== TGFB1 stimulation and the secretome of wild-type mouse hepatocytes ==

Cultured primary hepatocytes from wild-type mice were stimulated with TGFB1 or left untreated, and proteins in their conditioned medium were compared. TGFB1 drives fibrosis and can push hepatocytes toward a dedifferentiated, mesenchymal-like state.

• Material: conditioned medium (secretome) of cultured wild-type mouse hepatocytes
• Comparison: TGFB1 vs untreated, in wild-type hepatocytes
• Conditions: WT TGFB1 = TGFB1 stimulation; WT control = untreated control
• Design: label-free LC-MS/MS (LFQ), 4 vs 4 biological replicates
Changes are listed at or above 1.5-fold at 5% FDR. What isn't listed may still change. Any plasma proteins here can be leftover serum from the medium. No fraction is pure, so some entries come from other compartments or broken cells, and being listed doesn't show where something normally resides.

Of 1277 proteins tested, 49 were higher and 49 lower in “WT TGFB1” than in “WT control”.

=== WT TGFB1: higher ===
Plasminogen activator inhibitor 1 (Serpine1) [P22777]: 16×, 4/4 agree; Tenascin (Tnc) [Q80YX1]: 7.4×, 4/4 agree; Adenylosuccinate synthetase isozyme 1 (Adss1) [P28650]: 6.2×, 4/4 agree; Bone morphogenetic protein 1 (Bmp1) [P98063]: 4.7×, 4/4 agree; Thrombospondin-1 (Thbs1) [P35441]: 4.2×, 4/4 agree; Creatine kinase B-type (Ckb) [Q04447]: 3.9×, 4/4 agree; Amyloid-beta precursor protein (App) [P12023]: 3.8×, 4/4 agree; 14-3-3 protein sigma (Sfn) [O70456]: 3.6×, 4/4 agree; Thymosin beta-4 (Tmsb4x) [P20065]: 3.4×, 4/4 agree; Agrin (Agrn) [A2ASQ1]: 3.2×, 4/4 agree; Insulin-like growth factor-binding protein 7 (Igfbp7) [Q61581]: 3×, 4/4 agree; Collagen alpha-1(I) chain (Col1a1) [P11087]: 2.9×, 4/4 agree; Four and a half LIM domains protein 2 (Fhl2) [O70433]: 2.8×, 4/4 agree; Retinol-binding protein 1 (Rbp1) [Q00915]: 2.7×, 4/4 agree; SPARC (Sparc) [P07214]: 2.6×, 4/4 agree; Phosphopentomutase (Pgm2) [Q7TSV4]: 2.6×, 4/4 agree; Coactosin-like protein (Cotl1) [Q9CQI6]: 2.6×, 4/4 agree; Macrophage-capping protein (Capg) [P24452]: 2.5×, 4/4 agree; Procathepsin L (Ctsl) [P06797]: 2.5×, 4/4 agree; LIM and cysteine-rich domains protein 1 (Lmcd1) [Q8VEE1]: 2.4×, 4/4 agree; Ferritin light chain 1 (Ftl1) [P29391]: 2.3×, 4/4 agree; CCN family member 2 (Ccn2) [P29268]: 2.3×, 4/4 agree.
Glutathione S-transferase omega-1 (Gsto1) [O09131]: 2.2×, 4/4 agree; Fibronectin (Fn1) [P11276]: 2.1×, 4/4 agree; Filamin-C (Flnc) [Q8VHX6]: 2.1×, 4/4 agree; Chloride intracellular channel protein 4 (Clic4) [Q9QYB1]: 1.7×, 4/4 agree; Thioredoxin domain-containing protein 5 (Txndc5) [Q91W90]: 1.7×, 4/4 agree; Complement C1s-1 subcomponent (C1s1) [Q8CG14]: 1.7×, 4/4 agree; Zyxin (Zyx) [Q62523]: 1.6×, 4/4 agree; Clusterin (Clu) [Q06890]: 1.6×, 4/4 agree; Beta-glucuronidase (Gusb) [P12265]: 1.6×, 4/4 agree; Aspartyl aminopeptidase (Dnpep) [Q9Z2W0]: 1.6×, 4/4 agree; Moesin (Msn) [P26041]: 1.6×, 4/4 agree; Lysyl oxidase homolog 2 (Loxl2) [P58022]: 1.5×, 4/4 agree; Tropomyosin alpha-1 chain (Tpm1) [P58771]: 1.5×, 4/4 agree; Filamin-A (Flna) [Q8BTM8]: 1.5×, 4/4 agree; Ras GTPase-activating-like protein IQGAP1 (Iqgap1) [Q9JKF1]: 1.5×, 4/4 agree; Alpha-actinin-1 (Actn1) [Q7TPR4]: 1.5×, 4/4 agree.

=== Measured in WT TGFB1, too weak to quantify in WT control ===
Protein-lysine 6-oxidase (Lox) [P28301]: 4/4 replicates; Proteoglycan 4 (Prg4) [Q9JM99]: 4/4 replicates; Glutathione peroxidase 3 (Gpx3) [P46412]: 4/4 replicates; Gelsolin (Gsn) [P13020]: 4/4 replicates; Protein mab-21-like 4 (Mab21l4) [Q8CEZ4]: 4/4 replicates; Matrix metalloproteinase-9 (Mmp9) [P41245]: 4/4 replicates; Endothelial cell-specific molecule 1 (Esm1) [Q9QYY7]: 4/4 replicates; Lysosome-associated membrane glycoprotein 2 (Lamp2) [P17047]: 4/4 replicates; Protein Niban 2 (Niban2) [Q8R1F1]: 4/4 replicates; Dipeptidyl peptidase 4 (Dpp4) [P28843]: 4/4 replicates; Cdc42-interacting protein 4 (Trip10) [Q8CJ53]: 4/4 replicates.

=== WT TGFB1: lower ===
Complement factor B (Cfb) [P04186]: 6×, 3/3 agree; Ceruloplasmin (Cp) [Q61147]: 5.9×, 4/4 agree; Mannose-binding protein C (Mbl2) [P41317]: 4.6×, 3/3 agree; Complement factor I (Cfi) [Q61129]: 4.2×, 4/4 agree; Ezrin (Ezr) [P26040]: 3.9×, 4/4 agree; Osteopontin (Spp1) [P10923]: 3.8×, 3/3 agree; Aldehyde dehydrogenase 1A1 (Aldh1a1) [P24549]: 3.1×, 4/4 agree; Apolipoprotein E (Apoe) [P08226]: 2.9×, 4/4 agree; Glutathione S-transferase A1 (Gsta1/Gsta2) [P13745]: 2.7×, 4/4 agree; Stathmin (Stmn1) [P54227]: 2.5×, 4/4 agree; Galectin-3 (Lgals3) [P16110]: 2.5×, 4/4 agree; Major urinary protein 20 (Mup20) [Q5FW60]: 2.4×, 4/4 agree; Glutathione S-transferase A4 (Gsta4) [P24472]: 2.3×, 4/4 agree; UDP-glucose 6-dehydrogenase (Ugdh) [O70475]: 2.2×, 4/4 agree; Proliferating cell nuclear antigen (Pcna) [P17918]: 2.2×, 4/4 agree; Glutamate--cysteine ligase catalytic subunit (Gclc) [P97494]: 2.1×, 4/4 agree; Peroxisomal carnitine O-octanoyltransferase (Crot) [Q9DC50]: 2.1×, 3/3 agree.
CD2-associated protein (Cd2ap) [Q9JLQ0]: 2.1×, 4/4 agree; Na(+)/H(+) exchange regulatory cofactor NHE-RF1 (Nherf1) [P70441]: 2.1×, 4/4 agree; Insulin-like growth factor-binding protein 3 (Igfbp3) [P47878]: 2.1×, 4/4 agree; Epidermal growth factor receptor kinase substrate 8-like protein 2 (Eps8l2) [Q99K30]: 2×, 4/4 agree; Tubulointerstitial nephritis antigen-like (Tinagl1) [Q99JR5]: 2×, 4/4 agree; Plasma protease C1 inhibitor (Serping1) [P97290]: 2×, 4/4 agree; Phosphoserine aminotransferase (Psat1) [Q99K85]: 1.8×, 4/4 agree; Protein kinase C and casein kinase substrate in neurons protein 2 (Pacsin2) [Q9WVE8]: 1.8×, 4/4 agree; DNA replication licensing factor MCM6 (Mcm6) [P97311]: 1.8×, 2/2 agree; von Willebrand factor A domain-containing protein 5A (Vwa5a) [Q99KC8]: 1.7×, 4/4 agree; Galectin-9 (Lgals9) [O08573]: 1.7×, 4/4 agree; Endoribonuclease LACTB2 (Lactb2) [Q99KR3]: 1.7×, 4/4 agree; Isopentenyl-diphosphate Delta-isomerase 1 (Idi1) [P58044]: 1.6×, 4/4 agree; Major urinary protein 3 (Mup3) [P04939]: 1.6×, 4/4 agree; Pigment epithelium-derived factor (Serpinf1) [P97298]: 1.6×, 4/4 agree; Ras-related protein R-Ras2 (Rras2) [P62071]: 1.6×, 4/4 agree; Pyrethroid hydrolase Ces2e (Ces2e) [Q8BK48]: 1.5×, 4/4 agree.
Ethanolamine-phosphate cytidylyltransferase (Pcyt2) [Q922E4]: 1.5×, 4/4 agree; Glutathione S-transferase Mu 1 (Gstm1) [P10649]: 1.5×, 4/4 agree.

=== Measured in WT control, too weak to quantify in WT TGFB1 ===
Complement C3 (C3) [P01027]: 4/4 replicates; Selenoprotein P (Selenop) [P70274]: 4/4 replicates; Insulin-like growth factor-binding protein 4 (Igfbp4) [P47879]: 4/4 replicates; Importin subunit alpha-1 (Kpna2) [P52293]: 4/4 replicates; EGF-containing fibulin-like extracellular matrix protein 1 (Efemp1) [Q8BPB5]: 4/4 replicates; cAMP-dependent protein kinase type II-alpha regulatory subunit (Prkar2a) [P12367]: 4/4 replicates; Inhibitor of carbonic anhydrase (Inhca) [Q9DBD0]: 4/4 replicates; Carbonyl reductase [NADPH] 3 (Cbr3) [Q8K354]: 4/4 replicates; Mitogen-activated protein kinase 3 (Mapk3) [Q63844]: 4/4 replicates; Ubiquitin-like domain-containing CTD phosphatase 1 (Ublcp1) [Q8BGR9]: 4/4 replicates; UDP-N-acetylhexosamine pyrophosphorylase-like protein 1 (Uap1l1) [Q3TW96]: 4/4 replicates; DNA replication licensing factor MCM4 (Mcm4) [P49717]: 4/4 replicates; Flap endonuclease 1 (Fen1) [P39749]: 4/4 replicates.

The rise is led by well-known TGF-beta targets: PAI-1 (Serpine1), tenascin, thrombospondin-1, CCN2, collagen I, fibronectin and lysyl oxidase, which together point to matrix production and remodelling. Hepatocyte plasma proteins such as complement factors B, I and C3, ceruloplasmin, mannose-binding protein C and apolipoprotein E fall. Replication proteins (PCNA, MCM6) also fall, and MCM4 and FEN1 were not detected after stimulation, consistent with growth arrest.